== Chlamydomonas reinhardtii DLA3, Dihydrolipoamide acetyltransferase ==

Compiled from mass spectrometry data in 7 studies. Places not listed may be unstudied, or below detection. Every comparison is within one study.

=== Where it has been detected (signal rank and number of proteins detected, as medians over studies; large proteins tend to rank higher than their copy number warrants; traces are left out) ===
• cultured cells  no. 1200 of 2800 (5 studies, 940 to 1600)

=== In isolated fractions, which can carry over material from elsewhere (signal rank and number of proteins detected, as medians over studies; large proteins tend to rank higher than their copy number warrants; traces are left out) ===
• cultured cells, mitochondria  no. 95 of 600 (1 study)

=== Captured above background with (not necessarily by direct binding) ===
• VIPP2-TurboID pull-down vs mCherry-TurboID, both after 2 mM H2O2 for 4 h, with added biotin [streptavidin pull-downs of biotinylated proteins from Chlamydomonas reinhardtii UVM4 cells]: 2.6x (n=3)